## Proteins of adult mouse heart tissue (Sirt3 floxed control, unenriched digest) (rows 1–382 of 3439)

Whole biventricular heart tissue from adult control mice carrying a floxed, unrecombined Sirt3 allele was lysed in urea, digested with trypsin and TMT-labelled. This is the unenriched input portion, set aside before acetyl-peptide enrichment and fractionated at high pH. Sirt3 is the main mitochondrial lysine deacetylase.

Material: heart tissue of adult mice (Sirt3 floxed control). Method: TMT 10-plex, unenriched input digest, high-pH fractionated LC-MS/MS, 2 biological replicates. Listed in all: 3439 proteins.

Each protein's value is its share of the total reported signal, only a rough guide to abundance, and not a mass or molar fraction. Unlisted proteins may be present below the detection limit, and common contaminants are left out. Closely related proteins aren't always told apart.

1. Ttn – Titin — 7.2%
2. Myh6/Myh7 – Myosin-6 — 5%
3. Atp5f1a – ATP synthase F(1) complex subunit alpha, mitochondrial — 1%
4. Mb – Myoglobin — 0.91%
5. Atp2a2 – Sarcoplasmic/endoplasmic reticulum calcium ATPase 2 — 0.78%
6. Mybpc3 – Myosin-binding protein C, cardiac-type — 0.74%
7. Myl3 – Myosin light chain 3 — 0.65%
8. Myl2 – Myosin regulatory light chain 2, ventricular/cardiac muscle isoform — 0.64%
9. Aco2 – Aconitate hydratase, mitochondrial — 0.62%
10. Actn2 – Alpha-actinin-2 — 0.62%
11. Tpm3 – Tropomyosin alpha-3 chain — 0.61%
12. Atp5f1b – ATP synthase F(1) complex catalytic subunit beta, mitochondrial — 0.59%
13. Ckm – Creatine kinase M-type — 0.58%
14. Dsp – Desmoplakin — 0.56%
15. Idh2 – Isocitrate dehydrogenase [NADP], mitochondrial — 0.56%
16. Hadha – Trifunctional enzyme subunit alpha, mitochondrial — 0.55%
17. Slc25a4 – ADP/ATP translocase 1 — 0.55%
18. Nnt – NAD(P) transhydrogenase, mitochondrial — 0.51%
19. Myom2 – Myomesin 2 — 0.46%
20. Acta2/Acta1 – Actin, aortic smooth muscle — 0.44%
21. Actb/Acta2/Acta1 – Actin, cytoplasmic 1 — 0.44%
22. Hspd1 – 60 kDa heat shock protein, mitochondrial — 0.44%
23. Ahnak – AHNAK nucleoprotein (desmoyokin) — 0.44%
24. Plec – Plectin — 0.43%
25. Gapdh – Glyceraldehyde-3-phosphate dehydrogenase — 0.41%
26. Ogdh – 2-oxoglutarate dehydrogenase complex component E1 — 0.41%
27. Mdh2 – Malate dehydrogenase, mitochondrial — 0.41%
28. Myom1 – Myomesin-1 — 0.4%
29. Sptan1 – Spectrin alpha chain, non-erythrocytic 1 — 0.4%
30. Tpm1 – Tropomyosin alpha-1 chain — 0.39%
31. Obscn – Obscurin — 0.38%
32. Acaa2 – 3-ketoacyl-CoA thiolase, mitochondrial — 0.38%
33. Acadvl – Very long-chain specific acyl-CoA dehydrogenase, mitochondrial — 0.37%
34. Ryr2 – Ryanodine receptor 2 — 0.37%
35. Fabp3 – Fatty acid-binding protein, heart — 0.36%
36. Eno3 – Beta-enolase — 0.36%
37. Mdh1 – Malate dehydrogenase, cytoplasmic — 0.35%
38. Hadhb – Trifunctional enzyme subunit beta, mitochondrial — 0.34%
39. Ckmt2 – Creatine kinase S-type, mitochondrial — 0.34%
40. Des – Desmin — 0.32%
41. Pkm – Pyruvate kinase PKM — 0.32%
42. Lama2 – Laminin subunit alpha-2 — 0.32%
43. Got2 – Aspartate aminotransferase, mitochondrial — 0.31%
44. Dmd – Dystrophin — 0.31%
45. Pygm/Pygb – Glycogen phosphorylase, muscle form — 0.31%
46. Immt – MICOS complex subunit Mic60 — 0.3%
47. Ndufs1 – NADH-ubiquinone oxidoreductase 75 kDa subunit, mitochondrial — 0.3%
48. Sptbn1 – Spectrin beta chain, non-erythrocytic 1 — 0.28%
49. Nebl – Nebulette — 0.28%
50. Sucla2 – Succinate--CoA ligase [ADP-forming] subunit beta, mitochondrial — 0.27%
51. Cycs – Cytochrome c, somatic — 0.27%
52. Acadm – Medium-chain specific acyl-CoA dehydrogenase, mitochondrial — 0.27%
53. Acsl1 – Long-chain-fatty-acid--CoA ligase 1 — 0.27%
54. Hspa9 – Stress-70 protein, mitochondrial — 0.27%
55. Vdac1 – Non-selective voltage-gated ion channel VDAC1 — 0.27%
56. Aldoa – Fructose-bisphosphate aldolase A — 0.26%
57. Vcl – Vinculin — 0.26%
58. Cs – Citrate synthase, mitochondrial — 0.26%
59. Pgk1 – Phosphoglycerate kinase 1 — 0.25%
60. Acat1 – Acetyl-CoA acetyltransferase, mitochondrial — 0.25%
61. Pdha1 – Pyruvate dehydrogenase E1 component subunit alpha, somatic form, mitochondrial — 0.25%
62. Lrpprc – Leucine-rich PPR motif-containing protein, mitochondrial — 0.25%
63. Dync1h1 – Cytoplasmic dynein 1 heavy chain 1 — 0.24%
64. Atp5pd – ATP synthase peripheral stalk subunit d, mitochondrial — 0.24%
65. Idh3a – Isocitrate dehydrogenase — 0.23%
66. Etfa – Electron transfer flavoprotein subunit alpha, mitochondrial — 0.23%
67. Hspa8 – Heat shock cognate 71 kDa protein — 0.23%
68. Atp1a1 – Sodium/potassium-transporting ATPase subunit alpha-1 — 0.22%
69. Fh – Fumarate hydratase, mitochondrial — 0.22%
70. Hadh – Hydroxyacyl-coenzyme A dehydrogenase, mitochondrial — 0.22%
71. Slc25a3 – MCG10343, isoform CRA_b — 0.22%
72. Sdha – Succinate dehydrogenase [ubiquinone] flavoprotein subunit, mitochondrial — 0.22%
73. Atp5c1 – ATP synthase subunit gamma — 0.22%
74. Hba-a1 – Alpha globin 1 — 0.22%
75. Sdhb – Succinate dehydrogenase [ubiquinone] iron-sulfur subunit, mitochondrial — 0.21%
76. Tnnt2 – Troponin T, cardiac muscle — 0.21%
77. Col6a3 – Collagen, type VI, alpha 3 — 0.21%
78. Hbb-b1 – Hemoglobin subunit beta-1 — 0.21%
79. Tf – Serotransferrin — 0.21%
80. Tnni3 – Troponin I, cardiac muscle — 0.21%
81. Eno1/Eno3/Eno2 – Alpha-enolase — 0.21%
82. Etfdh – Electron transfer flavoprotein-ubiquinone oxidoreductase, mitochondrial — 0.21%
83. Hspa5/Hspa1a/Hspa8/… – Endoplasmic reticulum chaperone BiP — 0.21%
84. Srl – Sarcalumenin — 0.2%
85. Hspg2 – Basement membrane-specific heparan sulfate proteoglycan core protein — 0.2%
86. Ldhb – L-lactate dehydrogenase B chain — 0.2%
87. Dld – Dihydrolipoyl dehydrogenase, mitochondrial — 0.2%
88. Tln1 – Talin-1 — 0.19%
89. Etfb – Electron transfer flavoprotein subunit beta — 0.19%
90. Echs1 – Enoyl-CoA hydratase, mitochondrial — 0.19%
91. Eef2 – Elongation factor 2 — 0.19%
92. Ndufv1 – NADH dehydrogenase [ubiquinone] flavoprotein 1, mitochondrial — 0.19%
93. Pygb – Glycogen phosphorylase, brain form — 0.19%
94. Acadl – Long-chain-specific acyl-CoA dehydrogenase, mitochondrial — 0.18%
95. Oxct1 – Succinyl-CoA:3-ketoacid coenzyme A transferase 1, mitochondrial — 0.18%
96. Dlat – Dihydrolipoyllysine-residue acetyltransferase component of pyruvate dehydrogenase complex, mitochondrial — 0.18%
97. Decr1 – 2,4-dienoyl-CoA reductase [(3E)-enoyl-CoA-producing], mitochondrial — 0.18%
98. Tpi1 – Triosephosphate isomerase — 0.17%
99. Anxa6 – Annexin A6 — 0.17%
100. Naca – Nascent polypeptide-associated complex subunit alpha, muscle-specific form — 0.17%
101. Atp5pb – ATP synthase peripheral stalk subunit b, mitochondrial — 0.17%
102. Cpt2 – Carnitine O-palmitoyltransferase 2, mitochondrial — 0.17%
103. Gpi – Glucose-6-phosphate isomerase — 0.17%
104. Atp5po – ATP synthase peripheral stalk subunit OSCP, mitochondrial — 0.17%
105. Uqcrc1 – Cytochrome b-c1 complex subunit 1, mitochondrial — 0.17%
106. Ndufa10 – NADH dehydrogenase [ubiquinone] 1 alpha subcomplex subunit 10, mitochondrial — 0.17%
107. Lamc1 – Laminin subunit gamma-1 — 0.17%
108. Uqcrc2 – Cytochrome b-c1 complex subunit 2, mitochondrial — 0.16%
109. Ldb3 – LIM domain-binding protein 3 — 0.16%
110. Lamb1 – Laminin subunit beta-1 — 0.16%
111. Flnc – Filamin-C — 0.16%
112. Fabp4 – Fatty acid-binding protein, adipocyte — 0.16%
113. Opa1 – Dynamin-like GTPase OPA1, mitochondrial — 0.16%
114. Got1 – Aspartate aminotransferase, cytoplasmic — 0.16%
115. Cox5a – Cytochrome c oxidase subunit 5A, mitochondrial — 0.16%
116. Myh9/Myh14 – Myosin-9 — 0.16%
117. Vwa8 – von Willebrand factor A domain-containing protein 8 — 0.16%
118. Vcp – Transitional endoplasmic reticulum ATPase — 0.16%
119. Crat – Carnitine O-acetyltransferase — 0.15%
120. Tufm – Elongation factor Tu, mitochondrial — 0.15%
121. Tnnc1 – Troponin C, slow skeletal and cardiac muscles — 0.15%
122. Vim – Vimentin — 0.15%
123. Cpt1b – Carnitine O-palmitoyltransferase 1, muscle isoform — 0.15%
124. Pdhb – Pyruvate dehydrogenase E1 component subunit beta, mitochondrial — 0.15%
125. Tpm2 – Tropomyosin beta chain — 0.14%
126. Actn4/Actn2 – Alpha-actinin-4 — 0.14%
127. Fbn1 – Fibrillin-1 — 0.14%
128. Hsp90ab1 – Heat shock protein HSP 90-beta — 0.14%
129. Nipsnap2 – Glioblastoma amplified sequence — 0.14%
130. Aldh2 – Aldehyde dehydrogenase, mitochondrial — 0.13%
131. Cox5b – Cytochrome c oxidase subunit 5B, mitochondrial — 0.13%
132. Ak1 – Adenylate kinase isoenzyme 1 — 0.13%
133. Hsp90aa1/Hsp90ab1 – Heat shock protein HSP 90-alpha — 0.13%
134. Lmna – Prelamin-A/C — 0.13%
135. Aldh6a1 – Methylmalonate-semialdehyde/malonate-semialdehyde dehydrogenase [acylating], mitochondrial — 0.13%
136. Ywhae – 14-3-3 protein epsilon — 0.13%
137. Ivd – Isovaleryl-CoA dehydrogenase, mitochondrial — 0.12%
138. Slc25a13 – Electrogenic aspartate/glutamate antiporter SLC25A13, mitochondrial — 0.12%
139. Ndufa9 – NADH dehydrogenase [ubiquinone] 1 alpha subcomplex subunit 9, mitochondrial — 0.12%
140. Ndufs2 – NADH dehydrogenase [ubiquinone] iron-sulfur protein 2, mitochondrial — 0.12%
141. Lonp1 – Lon protease homolog, mitochondrial — 0.12%
142. Cox6b1 – Cytochrome c oxidase subunit 6B1 — 0.12%
143. Hk2 – Hexokinase-2 — 0.12%
144. Csrp3 – Cysteine and glycine-rich protein 3 — 0.12%
145. Fhl2 – Four and a half LIM domains protein 2 — 0.12%
146. Uqcrb – Cytochrome b-c1 complex subunit 7 — 0.12%
147. Idh3b – Isocitrate dehydrogenase — 0.12%
148. Cavin1 – Caveolae-associated protein 1 — 0.12%
149. Pgm1 – Phosphoglucomutase-1 — 0.12%
150. Tln2 – Talin-2 — 0.12%
151. Slc25a12 – Electrogenic aspartate/glutamate antiporter SLC25A12, mitochondrial — 0.12%
152. Gatd3 – Glutamine amidotransferase-like class 1 domain-containing protein 3, mitochondrial — 0.12%
153. Pgam2 – Phosphoglycerate mutase 2 — 0.12%
154. Uqcrfs1 – Cytochrome b-c1 complex subunit Rieske, mitochondrial — 0.11%
155. Cox4i1 – Cytochrome c oxidase subunit 4 isoform 1, mitochondrial — 0.11%
156. Agl – Amylo-1,6-glucosidase, 4-alpha-glucanotransferase — 0.11%
157. Eci1 – Enoyl-CoA delta isomerase 1, mitochondrial — 0.11%
158. Dlst – Dihydrolipoyllysine-residue succinyltransferase component of 2-oxoglutarate dehydrogenase complex, mitochondrial — 0.11%
159. Ldha – L-lactate dehydrogenase — 0.11%
160. Anxa5 – Annexin A5 — 0.11%
161. Bdh1 – D-beta-hydroxybutyrate dehydrogenase, mitochondrial — 0.11%
162. Cox6c – Cytochrome c oxidase subunit 6C — 0.11%
163. Map4 – Microtubule-associated protein 4 — 0.11%
164. Ech1 – Delta(3,5)-Delta(2,4)-dienoyl-CoA isomerase, mitochondrial — 0.11%
165. Eef1a2 – Elongation factor 1-alpha 2 — 0.11%
166. Sorbs1 – Sorbin and SH3 domain-containing protein 1 — 0.11%
167. Pzp – Pregnancy zone protein — 0.11%
168. Cyc1 – Cytochrome c1, heme protein, mitochondrial — 0.11%
169. Plin4 – Perilipin-4 — 0.11%
170. Sorbs2 – Sorbin and SH3 domain-containing protein 2 — 0.11%
171. Suclg2 – Succinate--CoA ligase [GDP-forming] subunit beta, mitochondrial — 0.11%
172. Acads – Short-chain specific acyl-CoA dehydrogenase, mitochondrial — 0.11%
173. Ctnna1 – Catenin alpha-1 — 0.11%
174. Mug1 – Murinoglobulin-1 — 0.11%
175. Hibch – 3-hydroxyisobutyryl-CoA hydrolase, mitochondrial — 0.11%
176. Casq2 – Calsequestrin-2 — 0.1%
177. Trim72 – Tripartite motif-containing protein 72 — 0.1%
178. Sod2 – Superoxide dismutase [Mn], mitochondrial — 0.1%
179. Uba1 – Ubiquitin-like modifier-activating enzyme 1 — 0.1%
180. Msn – Moesin — 0.1%
181. Pcca – Propionyl-CoA carboxylase alpha chain, mitochondrial — 0.1%
182. P4hb – Protein disulfide-isomerase — 0.1%
183. Glud1 – Glutamate dehydrogenase 1, mitochondrial — 0.1%
184. Myoz2 – Myozenin-2 — 0.099%
185. Hspa4 – Heat shock 70 kDa protein 4 — 0.098%
186. Ephx2 – Bifunctional epoxide hydrolase 2 — 0.098%
187. Ndufb10 – NADH dehydrogenase [ubiquinone] 1 beta subcomplex subunit 10 — 0.097%
188. Mtco2 – Cytochrome c oxidase subunit 2 — 0.097%
189. Jup/Ctnnb1 – Junction plakoglobin — 0.096%
190. Atp5me – ATP synthase F(0) complex subunit e, mitochondrial — 0.096%
191. Scp2 – Sterol carrier protein 2 — 0.096%
192. Smyd1 – Histone-lysine N-methyltransferase Smyd1 — 0.095%
193. Ndufs3 – NADH dehydrogenase [ubiquinone] iron-sulfur protein 3, mitochondrial — 0.095%
194. Pkp2 – Plakophilin-2 — 0.095%
195. Atp5pf – ATP synthase peripheral stalk subunit F6, mitochondrial — 0.095%
196. Ndufa5 – NADH dehydrogenase [ubiquinone] 1 alpha subcomplex subunit 5 — 0.094%
197. Gstm1/Gstm2/Gstm7 – Glutathione S-transferase Mu 1 — 0.094%
198. Cltc – Clathrin heavy chain — 0.094%
199. Slc25a11 – Mitochondrial 2-oxoglutarate/malate carrier protein — 0.093%
200. Akr1b1 – Aldo-keto reductase family 1 member B1 — 0.093%
201. Acad12 – Acyl-Coenzyme A dehydrogenase family, member 12 — 0.092%
202. Pfkm – ATP-dependent 6-phosphofructokinase, muscle type — 0.092%
203. Vdac2 – Voltage-dependent anion-selective channel protein 2 — 0.092%
204. Suclg1 – Succinate--CoA ligase [ADP/GDP-forming] subunit alpha, mitochondrial — 0.092%
205. Nid1 – Nidogen-1 — 0.092%
206. Tubb2a/Tubb4a/Tubb5/… – Tubulin beta-2A chain — 0.091%
207. Apoa1 – Apolipoprotein A-I — 0.091%
208. Tmod1 – Tropomodulin-1 — 0.091%
209. Coq8a – Atypical kinase COQ8A, mitochondrial — 0.09%
210. Ppp2r1a – Serine/threonine-protein phosphatase 2A 65 kDa regulatory subunit A alpha isoform — 0.09%
211. Ehd1 – EH domain-containing protein 1 — 0.089%
212. Pdia3 – Protein disulfide-isomerase A3 — 0.089%
213. Trap1 – Heat shock protein 75 kDa, mitochondrial — 0.089%
214. Ogdhl – Oxoglutarate dehydrogenase-like — 0.089%
215. Letm1 – Mitochondrial proton/calcium exchanger protein — 0.088%
216. Acss1 – Acetyl-coenzyme A synthetase 2-like, mitochondrial — 0.088%
217. Hsdl2 – Hydroxysteroid dehydrogenase-like protein 2 — 0.087%
218. Chchd3 – MICOS complex subunit Mic19 — 0.087%
219. Ndufab1 – Acyl carrier protein, mitochondrial — 0.086%
220. C3 – Complement C3 — 0.086%
221. Ndufa4 – Cytochrome c oxidase subunit NDUFA4 — 0.085%
222. Ndufa7 – NADH dehydrogenase [ubiquinone] 1 alpha subcomplex subunit 7 — 0.085%
223. Lamb2 – Laminin subunit beta-2 — 0.085%
224. Stip1 – Stress-induced-phosphoprotein 1 — 0.085%
225. Prdx1 – Peroxiredoxin-1 — 0.085%
226. Serpina3k – Serine (or cysteine) peptidase inhibitor, clade A, member 3K — 0.084%
227. Mccc1 – Methylcrotonoyl-CoA carboxylase subunit alpha, mitochondrial — 0.084%
228. Dbt – Lipoamide acyltransferase component of branched-chain alpha-keto acid dehydrogenase complex, mitochondrial — 0.084%
229. Ndufs4 – NADH dehydrogenase [ubiquinone] iron-sulfur protein 4, mitochondrial — 0.083%
230. Ndufa8 – NADH dehydrogenase [ubiquinone] 1 alpha subcomplex subunit 8 — 0.083%
231. Ppia – Peptidyl-prolyl cis-trans isomerase A — 0.083%
232. Aifm1 – Apoptosis-inducing factor 1, mitochondrial — 0.082%
233. Flna – Filamin-A — 0.082%
234. Pccb – Propionyl-CoA carboxylase beta chain, mitochondrial — 0.081%
235. Cryab – Alpha-crystallin B chain — 0.081%
236. Afg3l2 – Mitochondrial inner membrane m-AAA protease component AFG3L2 — 0.08%
237. Mmut – Methylmalonyl-CoA mutase, mitochondrial — 0.08%
238. Rdx – Radixin — 0.08%
239. Ablim1 – Actin-binding LIM protein 1 — 0.079%
240. Selenbp1 – Methanethiol oxidase — 0.079%
241. Cfl2 – Cofilin-2 — 0.079%
242. Hk1 – Hexokinase-1 — 0.079%
243. Ndufa6 – NADH dehydrogenase [ubiquinone] 1 alpha subcomplex subunit 6 — 0.078%
244. Hspe1 – 10 kDa heat shock protein, mitochondrial — 0.078%
245. Ugp2 – UTP--glucose-1-phosphate uridylyltransferase — 0.078%
246. H2bc3/H2bc18/H2bc9/… – Histone H2B type 1-B — 0.077%
247. Myh11 – Myosin-11 — 0.076%
248. Cd36 – Platelet glycoprotein 4 — 0.076%
249. Nrap – Nebulin-related-anchoring protein — 0.075%
250. Gdi2 – Rab GDP dissociation inhibitor beta — 0.075%
251. Gstk1 – Glutathione S-transferase kappa 1 — 0.075%
252. Eef1a1/Eef1a2 – Elongation factor 1-alpha 1 — 0.075%
253. Hnrnpu – Heterogeneous nuclear ribonucleoprotein U — 0.074%
254. Pgam1 – Phosphoglycerate mutase 1 — 0.073%
255. Npepps – Puromycin-sensitive aminopeptidase — 0.073%
256. Aldh4a1 – Delta-1-pyrroline-5-carboxylate dehydrogenase, mitochondrial — 0.073%
257. Samm50 – Sorting and assembly machinery component 50 homolog — 0.073%
258. Hsp90b1 – Endoplasmin — 0.073%
259. Pdhx – Pyruvate dehydrogenase protein X component, mitochondrial — 0.073%
260. Aldh5a1 – Succinate-semialdehyde dehydrogenase, mitochondrial — 0.072%
261. Idh1 – Isocitrate dehydrogenase [NADP] cytoplasmic — 0.072%
262. Vdac3 – Non-selective voltage-gated ion channel VDAC3 — 0.071%
263. Atp1b1 – Sodium/potassium-transporting ATPase subunit beta-1 — 0.071%
264. Gfm1 – Elongation factor G, mitochondrial — 0.071%
265. Eci2 – Enoyl-CoA delta isomerase 2 — 0.071%
266. Ndrg2 – Protein NDRG2 — 0.07%
267. Prdx5 – Peroxiredoxin-5, mitochondrial — 0.07%
268. Tuba3a/Tuba1a/Tuba1c – Tubulin alpha-3 chain — 0.07%
269. Acot1/Acot2 – Acyl-coenzyme A thioesterase 1 — 0.07%
270. Phb2 – Prohibitin-2 — 0.069%
271. Calr – Calreticulin — 0.069%
272. Acot13 – Acyl-coenzyme A thioesterase 13 — 0.069%
273. Serpina1b/Serpina1d – Alpha-1-antitrypsin 1-2 — 0.069%
274. Speg – Striated muscle-specific serine/threonine-protein kinase — 0.069%
275. Phb1 – Prohibitin 1 — 0.068%
276. Bcat2 – Branched-chain-amino-acid aminotransferase, mitochondrial — 0.068%
277. Flnb/Flna/Flnc – Filamin-B — 0.068%
278. Timm44 – Mitochondrial import inner membrane translocase subunit TIM44 — 0.068%
279. Wdr1 – WD repeat-containing protein 1 — 0.068%
280. Coq9 – Ubiquinone biosynthesis protein COQ9, mitochondrial — 0.067%
281. Gsto1 – Glutathione S-transferase omega-1 — 0.067%
282. Clybl – Citramalyl-CoA lyase, mitochondrial — 0.067%
283. Ndufs8 – NADH dehydrogenase [ubiquinone] iron-sulfur protein 8, mitochondrial — 0.066%
284. Slc25a20 – Mitochondrial carnitine/acylcarnitine carrier protein — 0.066%
285. Col6a2 – Collagen alpha-2(VI) chain — 0.066%
286. Rab1a – Ras-related protein Rab-1A — 0.066%
287. Ndufv2 – NADH dehydrogenase [ubiquinone] flavoprotein 2, mitochondrial — 0.066%
288. Ehd2 – EH domain-containing protein 2 — 0.066%
289. Pitrm1 – Presequence protease, mitochondrial — 0.065%
290. Cmya5 – Cardiomyopathy-associated protein 5 — 0.065%
291. Ndufa13 – NADH dehydrogenase [ubiquinone] 1 alpha subcomplex subunit 13 — 0.065%
292. Hsd17b10 – 17beta-hydroxysteroid dehydrogenase type 10/short chain L-3-hydroxyacyl-CoA dehydrogenase — 0.065%
293. Anxa2 – Annexin A2 — 0.065%
294. Mccc2 – Methylcrotonoyl-CoA carboxylase beta chain, mitochondrial — 0.064%
295. Ehd4 – EH domain-containing protein 4 — 0.064%
296. Hpx – Hemopexin — 0.064%
297. Col6a1 – Collagen alpha-1(VI) chain — 0.064%
298. Bag3 – BAG family molecular chaperone regulator 3 — 0.064%
299. Dnm1l – Dynamin-1-like protein — 0.063%
300. Serpinb6a – Serine (or cysteine) peptidase inhibitor, clade B, member 6a — 0.063%
301. Vapb – Vesicle-associated membrane protein, associated protein B and C — 0.063%
302. Ncl – Nucleolin — 0.062%
303. Atp1a2 – Sodium/potassium-transporting ATPase subunit alpha-2 — 0.062%
304. H1-4 – Histone H1.4 — 0.062%
305. Hspb1 – Heat shock protein beta-1 — 0.062%
306. Pdlim5 – PDZ and LIM domain protein 5 — 0.062%
307. Eprs1 – Bifunctional glutamate/proline--tRNA ligase — 0.061%
308. Myh4/Myh6 – Myosin-4 — 0.061%
309. Oat – Ornithine aminotransferase, mitochondrial — 0.061%
310. Rpl4 – Large ribosomal subunit protein uL4 — 0.061%
311. Prdx3 – Thioredoxin-dependent peroxide reductase, mitochondrial — 0.061%
312. Dstn – Destrin — 0.061%
313. Mpc2 – Mitochondrial pyruvate carrier 2 — 0.061%
314. Ktn1 – Kinectin — 0.06%
315. Ctsd – Cathepsin D — 0.06%
316. Ndufb9 – NADH dehydrogenase [ubiquinone] 1 beta subcomplex subunit 9 — 0.06%
317. Ppa2 – Inorganic pyrophosphatase 2, mitochondrial — 0.059%
318. Pcx – Pyruvate carboxylase — 0.059%
319. Rrbp1 – Ribosome-binding protein 1 — 0.059%
320. Pebp1 – Phosphatidylethanolamine-binding protein 1 — 0.059%
321. Prdx2 – Peroxiredoxin-2 — 0.059%
322. Gstm2 – Glutathione S-transferase Mu 2 — 0.059%
323. Ppp1r12b – Protein phosphatase 1 regulatory subunit 12B — 0.058%
324. Uqcrq – Cytochrome b-c1 complex subunit 8 — 0.058%
325. Crip2 – Cysteine-rich protein 2 — 0.058%
326. Tgm2 – Protein-glutamine gamma-glutamyltransferase 2 — 0.058%
327. C1qbp – Complement component 1 Q subcomponent-binding protein, mitochondrial — 0.057%
328. Acot2 – Acyl-coenzyme A thioesterase 2, mitochondrial — 0.057%
329. Prdx6 – Peroxiredoxin-6 — 0.057%
330. Ppif – Peptidyl-prolyl cis-trans isomerase F, mitochondrial — 0.057%
331. Rps3 – Small ribosomal subunit protein uS3 — 0.057%
332. Cp – Ceruloplasmin — 0.057%
333. Gm20390 – Nucleoside diphosphate kinase — 0.056%
334. Myh7 – Myosin-7 — 0.056%
335. Iars2 – Isoleucine--tRNA ligase, mitochondrial — 0.056%
336. Sptb – Spectrin beta chain — 0.056%
337. Acox1 – Peroxisomal acyl-coenzyme A oxidase 1 — 0.056%
338. Idh3g – Isocitrate dehydrogenase [NAD] subunit gamma 1, mitochondrial — 0.056%
339. Itgb1 – Integrin beta-1 — 0.055%
340. Unc45b – Protein unc-45 homolog B — 0.055%
341. Kyat3 – Kynurenine--oxoglutarate transaminase 3 — 0.055%
342. Cat – Catalase — 0.055%
343. H4c1 – Histone H4 — 0.054%
344. Ak3 – GTP:AMP phosphotransferase AK3, mitochondrial — 0.054%
345. Nt5c3a – Cytosolic 5'-nucleotidase 3A — 0.054%
346. Ndufs7 – NADH dehydrogenase [ubiquinone] iron-sulfur protein 7, mitochondrial — 0.054%
347. Auh – Methylglutaconyl-CoA hydratase, mitochondrial — 0.054%
348. Hbbt1 – Beta-globin — 0.054%
349. Canx – Calnexin — 0.054%
350. Ak2 – Adenylate kinase 2, mitochondrial — 0.054%
351. Atp5mf – ATP synthase F(0) complex subunit f, mitochondrial — 0.053%
352. Cct5 – T-complex protein 1 subunit epsilon — 0.053%
353. Ndufa12 – NADH dehydrogenase [ubiquinone] 1 alpha subcomplex subunit 12 — 0.053%
354. Rps4x – Small ribosomal subunit protein eS4 — 0.053%
355. Lap3 – Cytosol aminopeptidase — 0.053%
356. Tomm70 – Mitochondrial import receptor subunit TOM70 — 0.053%
357. Plg – Plasminogen — 0.052%
358. Ndufb5 – NADH dehydrogenase [ubiquinone] 1 beta subcomplex subunit 5, mitochondrial — 0.052%
359. Nexn – Nexilin — 0.052%
360. Slmap – Sarcolemmal membrane-associated protein — 0.052%
361. Dhrs4 – Dehydrogenase/reductase SDR family member 4 — 0.052%
362. Pacsin2 – Protein kinase C and casein kinase substrate in neurons protein 2 — 0.052%
363. Grpel1 – GrpE protein homolog 1, mitochondrial — 0.052%
364. Spr – Sepiapterin reductase — 0.051%
365. Park7 – Parkinson disease protein 7 homolog — 0.051%
366. Klhl41 – Kelch-like protein 41 — 0.051%
367. Maob – Amine oxidase [flavin-containing] B — 0.05%
368. Slc25a5 – ADP/ATP translocase 2 — 0.05%
369. Asph – Aspartyl/asparaginyl beta-hydroxylase — 0.05%
370. Hnrnpm – Heterogeneous nuclear ribonucleoprotein M — 0.049%
371. Xirp1 – Xin actin-binding repeat-containing protein 1 — 0.049%
372. H3-3a/H3c1 – Histone H3.3 — 0.049%
373. Acad9 – Complex I assembly factor ACAD9, mitochondrial — 0.049%
374. Ndufs5 – NADH dehydrogenase [ubiquinone] iron-sulfur protein 5 — 0.049%
375. Clip1 – CAP-Gly domain-containing linker protein 1 — 0.049%
376. Pdcd6ip – Programmed cell death 6-interacting protein — 0.049%
377. Atpif1 – ATPase inhibitor, mitochondrial — 0.049%
378. Vapa – Vesicle-associated membrane protein-associated protein A — 0.049%
379. Slc25a31/Slc25a4/Slc25a5 – ADP/ATP translocase 4 — 0.048%
380. Fgb – Fibrinogen beta chain — 0.048%
381. Ndufs6 – NADH dehydrogenase [ubiquinone] iron-sulfur protein 6, mitochondrial — 0.048%
382. Hint2 – Adenosine 5'-monophosphoramidase HINT2 — 0.048%

Sarcomeric proteins such as titin, cardiac myosin heavy and light chains, myosin-binding protein C and alpha-actinin-2 dominate the top, alongside abundant mitochondrial enzymes of oxidative phosphorylation, the TCA cycle and fatty acid oxidation, as expected for an oxidative cardiac muscle. Myoglobin and muscle creatine kinase are also prominent.